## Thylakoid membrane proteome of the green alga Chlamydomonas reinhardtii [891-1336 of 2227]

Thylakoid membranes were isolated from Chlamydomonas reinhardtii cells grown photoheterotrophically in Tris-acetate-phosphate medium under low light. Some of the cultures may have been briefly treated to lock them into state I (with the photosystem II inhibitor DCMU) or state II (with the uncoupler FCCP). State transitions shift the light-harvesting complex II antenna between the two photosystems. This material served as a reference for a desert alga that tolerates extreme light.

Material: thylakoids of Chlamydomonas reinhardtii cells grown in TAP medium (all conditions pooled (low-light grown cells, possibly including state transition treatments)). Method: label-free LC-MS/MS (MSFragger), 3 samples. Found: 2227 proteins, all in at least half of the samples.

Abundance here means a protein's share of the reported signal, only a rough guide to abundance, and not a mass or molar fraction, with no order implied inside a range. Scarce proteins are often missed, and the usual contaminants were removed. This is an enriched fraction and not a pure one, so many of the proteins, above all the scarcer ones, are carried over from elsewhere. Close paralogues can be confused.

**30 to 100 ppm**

| gene | description |
| --- | --- |
| A8J8N9 | Cytochrome b-c1 complex subunit 6 |
| BTA1 | Betaine lipid synthase |
| CCS5 | Cytochrome c synthesis 5 protein |
| CFAP20 | Cilia- and flagella-associated protein 20 |
| ch1 | Histone H1 |
| chlB | Light-independent protochlorophyllide reductase subunit B |
| chlN | Light-independent protochlorophyllide reductase subunit N |
| CHLREDRAFT_190403 | Mitochondrial cardiolipin hydrolase |
| CHLRE_01g001750v5 | Peptidylprolyl isomerase |
| CHLRE_01g004350v5 | BRO1 domain-containing protein |
| CHLRE_01g011100v5 | Terpene cyclase/mutase family member |
| CHLRE_01g012450v5 | HECT-type E3 ubiquitin transferase |
| CHLRE_01g014000v5 | ATP synthase-coupling factor 6, mitochondrial |
| CHLRE_01g014350v5 | Glutaredoxin-dependent peroxiredoxin |
| CHLRE_01g016900v5 | Uncharacterized protein |
| CHLRE_01g018600v5 | Bap31 domain-containing protein |
| CHLRE_01g019850v5 | AAA domain-containing protein |
| CHLRE_01g023350v5 | Peptidase_M3 domain-containing protein |
| CHLRE_01g026550v5 | T-complex protein 1 subunit eta |
| CHLRE_01g028850v5 | Uncharacterized protein |
| CHLRE_01g029650v5 | Vacuolar protein sorting-associated protein 35 |
| CHLRE_01g037850v5 | Lipoyl-binding domain-containing protein |
| CHLRE_01g047800v5 | Uncharacterized protein |
| CHLRE_01g050850v5 | Serine/threonine-protein phosphatase |
| CHLRE_01g052100v5 | Large ribosomal subunit protein uL18c |
| CHLRE_01g054800v5 | Paladin |
| CHLRE_02g073200v5 | Threonine dehydratase |
| CHLRE_02g073650v5 | Pre-mRNA-processing factor 19 |
| CHLRE_02g073700v5 | Uroporphyrinogen decarboxylase |
| CHLRE_02g074650v5 | ACB domain-containing protein |
| CHLRE_02g079700v5 | Aspartate carbamoyltransferase |
| CHLRE_02g080900v5 | Glutaredoxin-dependent peroxiredoxin |
| CHLRE_02g083600v5 | Obg-like ATPase 1 |
| CHLRE_02g083800v5 | NAD(P)-bd_dom domain-containing protein |
| CHLRE_02g085950v5 | RRM domain-containing protein |
| CHLRE_02g086600v5 | Uncharacterized protein |
| CHLRE_02g088600v5 | ATP citrate synthase |
| CHLRE_02g088850v5 | 6,7-dimethyl-8-ribityllumazine synthase |
| CHLRE_02g091550v5 | Uncharacterized protein |
| CHLRE_02g091700v5 | RIB72 protein |
| CHLRE_02g092400v5 | NTF2 domain-containing protein |
| CHLRE_02g092900v5 | GMP synthase (glutamine-hydrolyzing) |
| CHLRE_02g095077v5 | CBS domain-containing protein |
| CHLRE_02g095122v5 | Peptidylprolyl isomerase |
| CHLRE_02g097650v5 | Uncharacterized protein |
| CHLRE_02g098250v5 | DUF2470 domain-containing protein |
| CHLRE_02g099150v5 | Uncharacterized protein |
| CHLRE_02g101950v5 | RRM domain-containing protein |
| CHLRE_02g107200v5 | TonB-dependent receptor |
| CHLRE_02g108900v5 | EF-hand domain-containing protein |
| CHLRE_02g110350v5 | C2 domain-containing protein |
| CHLRE_02g112600v5 | CBS domain-containing protein |
| CHLRE_02g113100v5 | Mitochondrial pyruvate carrier |
| CHLRE_02g114450v5 | Uncharacterized protein |
| CHLRE_02g118850v5 | Uncharacterized protein |
| CHLRE_02g142126v5 | Uncharacterized protein |
| CHLRE_02g142352v5 | AA_TRNA_LIGASE_II domain-containing protein |
| CHLRE_02g143000v5 | Glycerol-3-phosphate acyltransferase, chloroplastic |
| CHLRE_02g143567v5 | NADH-ubiquinone oxidoreductase subunit B14.7 |
| CHLRE_02g147900v5 | Pyruvate kinase |
| CHLRE_03g145127v5 | PLD phosphodiesterase domain-containing protein |
| CHLRE_03g145247v5 | Uncharacterized protein |
| CHLRE_03g145507v5 | Uncharacterized protein |
| CHLRE_03g145547v5 | NADH-cytochrome b5 reductase |
| CHLRE_03g145967v5 | tRNA-binding domain-containing protein |
| CHLRE_03g146187v5 | Probable N-acetyl-gamma-glutamyl-phosphate reductase, chloroplastic |
| CHLRE_03g148950v5 | S1 motif domain-containing protein |
| CHLRE_03g149250v5 | Carboxyvinyl-carboxyphosphonate phosphorylmutase |
| CHLRE_03g149650v5 | carotenoid 9,10-dioxygenase |
| CHLRE_03g154550v5 | Pyrroline-5-carboxylate reductase |
| CHLRE_03g154600v5 | TPM_phosphatase domain-containing protein |
| CHLRE_03g155300v5 | Protein kinase domain-containing protein |
| CHLRE_03g156250v5 | Ysc84 domain-containing protein |
| CHLRE_03g156750v5 | T-complex protein 1 subunit epsilon |
| CHLRE_03g164300v5 | ATP-synt_C domain-containing protein |
| CHLRE_03g169900v5 | CR008 protein |
| CHLRE_03g176100v5 | Uncharacterized protein |
| CHLRE_03g177200v5 | CUGBP Elav-like family member 5 |
| CHLRE_03g177350v5 | Protein RETICULATA-RELATED 4, chloroplastic |
| CHLRE_03g178450v5 | Protein groES |
| CHLRE_03g180800v5 | HDAC_interact domain-containing protein |
| CHLRE_03g181500v5 | 4-alpha-glucanotransferase |
| CHLRE_03g188650v5 | PAP_fibrillin domain-containing protein |
| CHLRE_03g189300v5 | Plastid lipid-associated protein/fibrillin conserved domain-containing protein |
| CHLRE_03g189400v5 | Serine--tRNA ligase |
| CHLRE_03g189500v5 | Uncharacterized protein |
| CHLRE_03g192350v5 | Kelch repeat protein |
| CHLRE_03g196900v5 | Uncharacterized protein |
| CHLRE_03g206450v5 | Uncharacterized protein |
| CHLRE_03g206929v5 | Peptidase_M50 domain-containing protein |
| CHLRE_03g207400v5 | VWFA domain-containing protein |
| CHLRE_03g208000v5 | Single-stranded DNA binding protein Ssb-like OB fold domain-containing protein |
| CHLRE_03g213313v5 | Uncharacterized protein |
| CHLRE_04g213985v5 | J domain-containing protein |
| CHLRE_04g216350v5 | Aldo_ket_red domain-containing protein |
| CHLRE_04g217932v5 | 50S ribosomal protein L35 |
| CHLRE_04g219950v5 | RRM domain-containing protein |
| CHLRE_04g221400v5 | Uncharacterized protein |
| CHLRE_04g222800v5 | LciD |
| CHLRE_04g225400v5 | Calmodulin |
| CHLRE_05g232150v5 | Glutamate dehydrogenase |
| CHLRE_05g232600v5 | Peptidase_M11 domain-containing protein |
| CHLRE_05g232750v5 | NIMA-related kinase 4 |
| CHLRE_05g232752v5 | FAD-binding FR-type domain-containing protein |
| CHLRE_05g234700v5 | Pyruvate kinase |
| CHLRE_05g240300v5 | Hydrolase_4 domain-containing protein |
| CHLRE_05g240850v5 | Uncharacterized protein |
| CHLRE_05g243050v5 | Thioredoxin domain-containing protein |
| CHLRE_05g245550v5 | 1-phosphatidylinositol 4-kinase |
| CHLRE_05g245900v5 | Branched-chain-amino-acid aminotransferase |
| CHLRE_05g246800v5 | GUN4-like domain-containing protein |
| CHLRE_06g250450v5 | Sodium Bile acid symporter family protein |
| CHLRE_06g250902v5 | Methionine synthase |
| CHLRE_06g251000v5 | Uncharacterized protein |
| CHLRE_06g251150v5 | Uncharacterized protein |
| CHLRE_06g257150v5 | Uncharacterized protein |
| CHLRE_06g257850v5 | Protein phosphatase |
| CHLRE_06g257950v5 | Aspartate aminotransferase |
| CHLRE_06g258700v5 | Pyruvate carboxylase |
| CHLRE_06g259150v5 | Elongation factor Tu |
| CHLRE_06g260450v5 | Dicarboxylate transporter chloroplastic |
| CHLRE_06g260950v5 | EH domain-containing protein 2 |
| CHLRE_06g261800v5 | Arogenate dehydratase |
| CHLRE_06g262900v5 | Phosphofructokinase domain-containing protein |
| CHLRE_06g264050v5 | Ysc84 actin-binding domain-containing protein |
| CHLRE_06g268750v5 | Malic enzyme |
| CHLRE_06g273000v5 | Uncharacterized protein |
| CHLRE_06g273750v5 | ABC transporter domain-containing protein |
| CHLRE_06g278148v5 | 3-hydroxyisobutyrate dehydrogenase |
| CHLRE_06g278215v5 | 3-hydroxyisobutyryl-CoA hydrolase |
| CHLRE_06g278221v5 | Glyco_transf_20 domain-containing protein |
| CHLRE_06g278236v5 | Methyltransf_11 domain-containing protein |
| CHLRE_06g278239v5 | RRM domain-containing protein |
| CHLRE_06g279850v5 | NAD(P)-bd_dom domain-containing protein |
| CHLRE_06g280650v5 | Uncharacterized protein |
| CHLRE_06g284600v5 | Uncharacterized protein |
| CHLRE_06g285150v5 | L-ascorbate peroxidase |
| CHLRE_06g286250v5 | Mitochondrial carrier |
| CHLRE_06g288500v5 | Nucleotide-diphospho-sugar transferase domain-containing protein |
| CHLRE_06g292550v5 | Serine/threonine-protein phosphatase |
| CHLRE_06g293582v5 | Leucine--tRNA ligase |
| CHLRE_06g294750v5 | Uncharacterized protein |
| CHLRE_06g300800v5 | Uncharacterized protein |
| CHLRE_06g302700v5 | Protein NLRC3 |
| CHLRE_06g306850v5 | DEAD-box ATP-dependent RNA helicase 38 |
| CHLRE_06g308900v5 | Omp85 domain-containing protein |
| CHLRE_07g315150v5 | Uncharacterized protein |
| CHLRE_07g319100v5 | Prostaglandin E synthase 2 |
| CHLRE_07g319300v5 | PPDK_N domain-containing protein |
| CHLRE_07g323600v5 | DUF3119 family protein |
| CHLRE_07g325400v5 | 3-isopropylmalate dehydrogenase |
| CHLRE_07g327350v5 | CaMKII_AD domain-containing protein |
| CHLRE_07g328150v5 | protein disulfide-isomerase |
| CHLRE_07g330750v5 | DUF3707 domain-containing protein |
| CHLRE_07g332300v5 | PPDK_N domain-containing protein |
| CHLRE_07g334900v5 | Methyl-accepting transducer domain-containing protein |
| CHLRE_07g336050v5 | FG-GAP repeat-containing protein |
| CHLRE_07g339700v5 | Uncharacterized protein |
| CHLRE_07g340050v5 | Nuclear/nucleolar GTPase 2 |
| CHLRE_07g352350v5 | AAA domain-containing protein |
| CHLRE_07g352650v5 | RRM domain-containing protein |
| CHLRE_07g352800v5 | JmjC domain-containing protein |
| CHLRE_07g352850v5 | Uncharacterized protein |
| CHLRE_07g356400v5 | GMP phosphodiesterase delta subunit domain-containing protein |
| CHLRE_07g356600v5 | Bifunctional lysine-specific demethylase and histidyl-hydroxylase |
| CHLRE_08g358950v5 | TPR_REGION domain-containing protein |
| CHLRE_08g362050v5 | PAS domain-containing protein |
| CHLRE_08g365632v5 | PPM-type phosphatase domain-containing protein |
| CHLRE_08g368450v5 | Dolichyl-diphosphooligosaccharide--protein glycosyltransferase subunit 2 |
| CHLRE_08g368700v5 | SET domain-containing protein |
| CHLRE_08g370450v5 | GrpE protein homolog |
| CHLRE_08g371650v5 | Sec-independent translocase chloroplastic |
| CHLRE_08g378550v5 | Methane monooxygenase/ammonia monooxygenase subunit C |
| CHLRE_08g378850v5 | Pribosyltran_N domain-containing protein |
| CHLRE_08g378900v5 | NADH-ubiquinone oxidoreductase chain 3 |
| CHLRE_08g382800v5 | Calcium-dependent protein kinase |
| CHLRE_08g385200v5 | Small nuclear ribonucleoprotein E |
| CHLRE_09g386735v5 | Acetyltransferase component of pyruvate dehydrogenase complex |
| CHLRE_09g387000v5 | Uncharacterized protein |
| CHLRE_09g387245v5 | Dolichyl-diphosphooligosaccharide--protein glycotransferase |
| CHLRE_09g388500v5 | SET domain-containing protein |
| CHLRE_09g390615v5 | Lipase_3 domain-containing protein |
| CHLRE_09g393506v5 | Uncharacterized protein |
| CHLRE_09g393650v5 | Protein kinase domain-containing protein |
| CHLRE_09g394399v5 | Sas10 domain-containing protein |
| CHLRE_09g394450v5 | RanBD1 domain-containing protein |
| CHLRE_09g394550v5 | Ribose-phosphate pyrophosphokinase 4 |
| CHLRE_09g395250v5 | Cilia- and flagella-associated protein 36 |
| CHLRE_09g396800v5 | PA domain-containing protein |
| CHLRE_09g397900v5 | Cleft lip and palate associated transmembrane protein 1 |
| CHLRE_09g401900v5 | Protein kinase domain-containing protein |
| CHLRE_09g402100v5 | Uncharacterized protein |
| CHLRE_09g402950v5 | Armadillo-like repeats domain-containing protein |
| CHLRE_09g404000v5 | Pentapeptide repeat-containing protein |
| CHLRE_09g405050v5 | V-type proton ATPase subunit D |
| CHLRE_09g406050v5 | CTP synthase |
| CHLRE_09g408200v5 | Uncharacterized protein |
| CHLRE_09g409150v5 | Mitochondrial ubiquinol-cytochrome c oxidoreductase subunit 10 |
| CHLRE_09g410250v5 | Uncharacterized protein |
| CHLRE_09g410600v5 | Protein-serine/threonine phosphatase |
| CHLRE_09g410650v5 | ATP phosphoribosyltransferase |
| CHLRE_09g414050v5 | RuvB-like helicase |
| CHLRE_10g418450v5 | Presequence translocated-associated motor subunit PAM17 |
| CHLRE_10g423500v5 | Heme oxygenase 1 |
| CHLRE_10g428200v5 | Uncharacterized protein |
| CHLRE_10g428750v5 | rRNA biogenesis protein RRP5 |
| CHLRE_10g430400v5 | Ribosomal protein L37 |
| CHLRE_10g434600v5 | Ion_trans domain-containing protein |
| CHLRE_10g436350v5 | Shikimate kinase |
| CHLRE_10g437450v5 | HnRNP_Q_AcD domain-containing protein |
| CHLRE_10g438550v5 | Uncharacterized protein |
| CHLRE_10g439100v5 | T-complex protein 1 subunit alpha |
| CHLRE_10g439150v5 | AAA+ ATPase domain-containing protein |
| CHLRE_10g439550v5 | TLDc domain-containing protein |
| CHLRE_10g440400v5 | Uncharacterized protein |
| CHLRE_10g447950v5 | Uncharacterized protein |
| CHLRE_10g449550v5 | Glutaredoxin-dependent peroxiredoxin |
| CHLRE_10g453450v5 | Small nuclear ribonucleoprotein Sm D2 |
| CHLRE_10g454734v5 | Chlorophyll a-b binding protein, chloroplastic |
| CHLRE_10g455300v5 | Small nuclear ribonucleoprotein Sm D3 |
| CHLRE_10g457700v5 | Protein kinase domain-containing protein |
| CHLRE_10g458550v5 | CR084 protein |
| CHLRE_10g459400v5 | Uncharacterized protein |
| CHLRE_10g459750v5 | NADH dehydrogenase [ubiquinone] 1 alpha subcomplex subunit 1 |
| CHLRE_10g460050v5 | Chloroplast Flu-like protein short form |
| CHLRE_10g461250v5 | Vesicle-fusing ATPase |
| CHLRE_11g467350v5 | Acyl-coenzyme A oxidase |
| CHLRE_11g467547v5 | Glutamate--tRNA ligase |
| CHLRE_11g467769v5 | Uncharacterized protein |
| CHLRE_11g467773v5 | Uncharacterized protein |
| CHLRE_11g469150v5 | Uncharacterized protein |
| CHLRE_11g475600v5 | Bromo domain-containing protein |
| CHLRE_11g478100v5 | SnoaL-like domain-containing protein |
| CHLRE_11g481500v5 | Imidazole glycerol-phosphate synthase |
| CHLRE_11g482001v5 | HET domain-containing protein |
| CHLRE_12g484200v5 | Uncharacterized protein |
| CHLRE_12g486100v5 | ATP-dependent Clp protease proteolytic subunit |
| CHLRE_12g488850v5 | Alpha_adaptinC2 domain-containing protein |
| CHLRE_12g492350v5 | TPR_REGION domain-containing protein |
| CHLRE_12g492600v5 | FAS1 domain-containing protein |
| CHLRE_12g493150v5 | VKc domain-containing protein |
| CHLRE_12g494100v5 | SF3b1 domain-containing protein |
| CHLRE_12g497350v5 | Pentatricopeptide repeat-containing protein |
| CHLRE_12g498550v5 | Magnesium-protoporphyrin IX methyltransferase C-terminal domain-containing protein |
| CHLRE_12g498950v5 | C2 domain-containing protein |
| CHLRE_12g499350v5 | Uncharacterized protein |
| CHLRE_12g500950v5 | ATP-dependent Clp protease proteolytic subunit |
| CHLRE_12g501050v5 | Aldedh domain-containing protein |
| CHLRE_12g503300v5 | Phosphoribosylaminoimidazole carboxylase |
| CHLRE_12g503650v5 | Methyltransferase type 11 domain-containing protein |
| CHLRE_12g508050v5 | ARID domain-containing protein |
| CHLRE_12g508250v5 | USP domain-containing protein |
| CHLRE_12g511200v5 | NADH:ubiquinone oxidoreductase 15 kDa subunit-like |
| CHLRE_12g511900v5 | Ribulose-phosphate 3-epimerase |
| CHLRE_12g513150v5 | DEK_C domain-containing protein |
| CHLRE_12g516450v5 | Uncharacterized protein |
| CHLRE_12g517100v5 | Chalcone-flavonone isomerase family protein |
| CHLRE_12g517400v5 | Uncharacterized protein |
| CHLRE_12g519050v5 | ABM domain-containing protein |
| CHLRE_12g520200v5 | CREG-like beta-barrel domain-containing protein |
| CHLRE_12g522350v5 | Tryptophan--tRNA ligase |
| CHLRE_12g522450v5 | Uncharacterized protein |
| CHLRE_12g524300v5 | Uncharacterized protein |
| CHLRE_12g524600v5 | Hydrolase_4 domain-containing protein |
| CHLRE_12g527050v5 | CRAL-TRIO domain-containing protein |
| CHLRE_12g527550v5 | Uncharacterized protein |
| CHLRE_12g528700v5 | Tryptophan synthase |
| CHLRE_12g531550v5 | eIF2B_5 domain-containing protein |
| CHLRE_12g534250v5 | Plastid lipid-associated protein/fibrillin conserved domain-containing protein |
| CHLRE_12g534350v5 | 3-hydroxybutyryl-CoA dehydrogenase |
| CHLRE_12g534450v5 | Uncharacterized protein |
| CHLRE_12g534700v5 | Peptidylprolyl isomerase |
| CHLRE_12g537050v5 | ATP synthase subunit K, mitochondrial |
| CHLRE_12g537100v5 | Valine--tRNA ligase |
| CHLRE_12g538500v5 | Utp12 domain-containing protein |
| CHLRE_12g538700v5 | Letm1 RBD domain-containing protein |
| CHLRE_12g541400v5 | Ysc84 domain-containing protein |
| CHLRE_12g541800v5 | Prolyl endopeptidase |
| CHLRE_12g542300v5 | Glycerate kinase |
| CHLRE_12g543350v5 | S-(hydroxymethyl)glutathione dehydrogenase |
| CHLRE_12g544050v5 | RNA-binding protein 45 |
| CHLRE_12g547300v5 | ABC transporter domain-containing protein |
| CHLRE_12g549000v5 | Pherophorin domain-containing protein |
| CHLRE_12g549300v5 | Putative aquaporin |
| CHLRE_12g551950v5 | Protein LHCP TRANSLOCATION DEFECT |
| CHLRE_12g552300v5 | C-type lectin domain-containing protein |
| CHLRE_12g555250v5 | NADH:ubiquinone oxidoreductase B14 subunit |
| CHLRE_12g557250v5 | Dynamin_N domain-containing protein |
| CHLRE_12g559450v5 | C2 domain-containing protein |
| CHLRE_12g560300v5 | RNA-binding protein Musashi |
| CHLRE_12g560900v5 | Amino_oxidase domain-containing protein |
| CHLRE_12g561000v5 | PPIase cyclophilin-type domain-containing protein |
| CHLRE_13g566000v5 | Formate--tetrahydrofolate ligase |
| CHLRE_13g567700v5 | Histone H2A |
| CHLRE_13g567800v5 | Serine/threonine protein phosphatase 2A regulatory subunit |
| CHLRE_13g568400v5 | AAA domain-containing protein |
| CHLRE_13g569250v5 | DUF3054 domain-containing protein |
| CHLRE_13g569750v5 | WW domain-containing protein |
| CHLRE_13g571700v5 | Calcium-dependent protein kinase |
| CHLRE_13g573250v5 | Uncharacterized protein |
| CHLRE_13g575250v5 | Protein MON2 homolog |
| CHLRE_13g577900v5 | Chromatin target of PRMT1 protein C-terminal domain-containing protein |
| CHLRE_13g578650v5 | NAD(P)-bd_dom domain-containing protein |
| CHLRE_13g581450v5 | PCI domain-containing protein |
| CHLRE_13g589450v5 | VWFA domain-containing protein |
| CHLRE_13g590750v5 | Histone H2B |
| CHLRE_13g591400v5 | ARMT1-like_dom domain-containing protein |
| CHLRE_13g602350v5 | Indole-3-glycerol-phosphate synthase |
| CHLRE_13g603000v5 | PDEase domain-containing protein |
| CHLRE_13g603225v5 | AAA domain-containing protein |
| CHLRE_13g607300v5 | Mitogen-activated protein kinase |
| CHLRE_14g612633v5 | REJ domain-containing protein |
| CHLRE_14g612800v5 | UBA_6 domain-containing protein |
| CHLRE_14g614100v5 | Dolichyl-diphosphooligosaccharide--protein glycosyltransferase 48 kDa subunit |
| CHLRE_14g614300v5 | Inosine-5'-monophosphate dehydrogenase |
| CHLRE_14g615950v5 | TOG domain-containing protein |
| CHLRE_14g616600v5 | G domain-containing protein |
| CHLRE_14g616700v5 | FlgD_ig domain-containing protein |
| CHLRE_14g619100v5 | ATP-dependent Clp protease proteolytic subunit |
| CHLRE_14g620702v5 | Extracellular matrix glycoprotein pherophorin- |
| CHLRE_14g621751v5 | UDP-sugar pyrophospharylase |
| CHLRE_14g625400v5 | AAA+ ATPase domain-containing protein |
| CHLRE_14g625750v5 | Tic22-like family |
| CHLRE_14g628100v5 | RRM domain-containing protein |
| CHLRE_14g630859v5 | 3-hydroxyisobutyrate dehydrogenase |
| CHLRE_14g631900v5 | EndoU domain-containing protein |
| CHLRE_14g633550v5 | SCP2 domain-containing protein |
| CHLRE_15g636050v5 | TPM domain-containing protein |
| CHLRE_15g636800v5 | Glutathione S-transferase |
| CHLRE_15g644051v5 | bpMoxR domain-containing protein |
| CHLRE_16g650600v5 | Tyrosine-protein kinase ephrin type A/B receptor-like domain-containing protein |
| CHLRE_16g651550v5 | Uncharacterized protein |
| CHLRE_16g651750v5 | Isoleucine--tRNA ligase |
| CHLRE_16g653350v5 | UDP-3-O-acyl-N-acetylglucosamine deacetylase |
| CHLRE_16g658650v5 | Myosin motor domain-containing protein |
| CHLRE_16g659350v5 | Uncharacterized protein |
| CHLRE_16g659700v5 | Uncharacterized protein |
| CHLRE_16g659850v5 | Tyrosine--tRNA ligase |
| CHLRE_16g659900v5 | Protein C10 |
| CHLRE_16g660800v5 | Tim44 domain-containing protein |
| CHLRE_16g662702v5 | RNA-binding protein Musashi |
| CHLRE_16g666301v5 | 40S ribosomal protein S30 |
| CHLRE_16g670300v5 | Pre-mRNA-processing factor 39 |
| CHLRE_16g672300v5 | HMG box domain-containing protein |
| CHLRE_16g673729v5 | Uncharacterized protein |
| CHLRE_16g675958v5 | Transmembrane 9 superfamily member |
| CHLRE_16g676450v5 | Aminotransferase class V-fold PLP-dependent enzyme |
| CHLRE_16g676550v5 | DNA-directed RNA polymerase |
| CHLRE_16g676650v5 | AP-1 complex subunit gamma |
| CHLRE_16g677450v5 | Glucose-6-phosphate 1-epimerase |
| CHLRE_16g677500v5 | Adenylyl-sulfate kinase |
| CHLRE_16g679500v5 | NADH:ubiquinone oxidoreductase B8 subunit |
| CHLRE_16g679550v5 | SERPIN domain-containing protein |
| CHLRE_16g681900v5 | CpSecY |
| CHLRE_16g682725v5 | Uncharacterized protein |
| CHLRE_16g682800v5 | Pentatricopeptide repeat-containing chloroplastic |
| CHLRE_16g685573v5 | Uncharacterized protein |
| CHLRE_16g685901v5 | Importin N-terminal domain-containing protein |
| CHLRE_16g687182v5 | SAM domain-containing protein |
| CHLRE_16g687300v5 | Thylakoid lumenal 15 kDa chloroplastic |
| CHLRE_16g687350v5 | Acyl-coenzyme A oxidase |
| CHLRE_16g688050v5 | W2 domain-containing protein |
| CHLRE_16g688850v5 | MFS domain-containing protein |
| CHLRE_16g689050v5 | Acyl-coenzyme A oxidase |
| CHLRE_16g691552v5 | NADH:ubiquinone reductase (non-electrogenic) |
| CHLRE_16g693601v5 | Hydroxyproline-rich cell wall protein |
| CHLRE_16g694400v5 | MlaD domain-containing protein |
| CHLRE_16g695100v5 | Acyl-coenzyme A oxidase 4, peroxisomal |
| CHLRE_17g696700v5 | DUF3707 domain-containing protein |
| CHLRE_17g697650v5 | Prolyl endopeptidase |
| CHLRE_17g698450v5 | Methenyltetrahydrofolate cyclohydrolase |
| CHLRE_17g702900v5 | Ammonia transport outward protein 2 |
| CHLRE_17g710150v5 | AAA+ ATPase domain-containing protein |
| CHLRE_17g712300v5 | AAA domain-containing protein |
| CHLRE_17g715300v5 | PKD_channel domain-containing protein |
| CHLRE_17g715350v5 | Arf-GAP domain-containing protein |
| CHLRE_17g715500v5 | Thioredoxin-dependent peroxiredoxin |
| CHLRE_17g717100v5 | Protein kinase domain-containing protein |
| CHLRE_17g721700v5 | Uncharacterized protein |
| CHLRE_17g725400v5 | Uncharacterized protein |
| CHLRE_17g726850v5 | TROVE domain-containing protein |
| CHLRE_17g727100v5 | GYF domain-containing protein |
| CHLRE_17g727700v5 | RNA helicase |
| CHLRE_17g729150v5 | RRM domain-containing protein |
| CHLRE_17g731850v5 | 2,4-dienoyl-CoA reductase ((3E)-enoyl-CoA-producing) |
| CHLRE_17g732250v5 | Uncharacterized protein |
| CHLRE_17g732300v5 | Galactokinase |
| CHLRE_17g734516v5 | Uncharacterized protein |
| CHLRE_17g734900v5 | Carboxypeptidase Taq |
| CHLRE_17g737250v5 | Elongation factor Tu, chloroplastic |
| CHLRE_17g738000v5 | PLAC8 family protein |
| CHLRE_17g741000v5 | Translocon-associated protein subunit alpha |
| CHLRE_17g741200v5 | Microtubule-associated protein EB1 |
| CHLRE_17g742200v5 | Regulator of chromosome condensation |
| CHLRE_17g742300v5 | Glutathione S-transferase |
| CHLRE_19g750247v5 | NnrU domain-containing protein |
| CHLRE_19g750847v5 | PHB domain-containing protein |
| CHLRE_24g755497v5 | TspO/MBR-related protein |
| CHLRE_36g759747v5 | Aa_trans domain-containing protein |
| CHLRE_48g761147v5 | SKA2 domain-containing protein |
| clpP | ATP-dependent Clp protease proteolytic subunit |
| CP12 | Calvin cycle protein CP12, chloroplastic |
| Cpx1 | Coproporphyrinogen oxidase |
| CRD1 | Magnesium-protoporphyrin IX monomethyl ester [oxidative] cyclase 1, chloroplastic |
| EIF5Bbp | eIF5Bbm |
| EIF6 | Eukaryotic translation initiation factor 6 |
| ERY2 | Large ribosomal subunit protein uL22c |
| EZY10 | Adrenodoxin reductase |
| EZY4 | UDP-glucose 4-epimerase like protein |
| Fer1 | Ferritin |
| GluTRBP | Glutamyl-tRNA reductase binding protein |
| GPX5 | Glutathione peroxidase-like peroxiredoxin GPX5 |
| Lhl1 | Lhc-like protein Lhl1 |
| MGD | Monogalactosyldiacylglycerol synthase |
| ODA4 | Dynein beta chain, flagellar outer arm |
| PETF | Ferredoxin, chloroplastic |
| Ppc2 | Phosphoenolpyruvate carboxylase 2 |
| Q39580 | Dynein 8 kDa light chain, flagellar outer arm |
| rpl20 | Large ribosomal subunit protein bL20c |
| RPL31 | Large ribosomal subunit protein eL31 |
| rpoC1 | DNA-directed RNA polymerase subunit |
| SLT3 | Probable sodium/sulfate cotransporter 3 |
| SODA | Superoxide dismutase [Mn], mitochondrial |
| VLE | Subtilase-like serine protease |
| ycf3 | Photosystem I assembly protein Ycf3 |
| ycf4 | Photosystem I assembly protein Ycf4 |

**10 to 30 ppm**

| gene name | protein name |
| --- | --- |
| CHLRE_02g087950v5 | Methionine--tRNA ligase |
| CHLRE_02g092350v5 | Uncharacterized protein |
| CHLRE_03g144627v5 | plant cystathionine gamma-synthase |
| CHLRE_03g146487v5 | Uncharacterized protein |
| CHLRE_03g164350v5 | Abhydrolase_2 domain-containing protein |
| CHLRE_06g259450v5 | Oxygen-evolving enhancer protein 3, chloroplastic |
| CHLRE_06g282000v5 | CBM_25 domain-containing protein |
| CHLRE_07g327900v5 | Uncharacterized protein |
| CHLRE_08g375200v5 | EF-hand domain-containing protein |
| CHLRE_09g396326v5 | GYF domain-containing protein |
| CHLRE_09g397549v5 | GIP1_N domain-containing protein |
| CHLRE_11g467781v5 | ATP-binding cassette sub-family F member 2 |
| CHLRE_12g502200v5 | W2 domain-containing protein |
| CHLRE_12g518650v5 | 3-beta hydroxysteroid dehydrogenase/isomerase domain-containing protein |
| CHLRE_12g549852v5 | NAD(P)-binding protein |
| CHLRE_13g573900v5 | Uncharacterized protein |
| CHLRE_16g668600v5 | PDZ domain-containing protein |
| CHLRE_16g669650v5 | Reactive Intermediate Deaminase A, chloroplastic |
| CHLRE_17g734400v5 | CULLIN_2 domain-containing protein |
| rpoB2 | DNA-directed RNA polymerase subunit beta C-terminal section |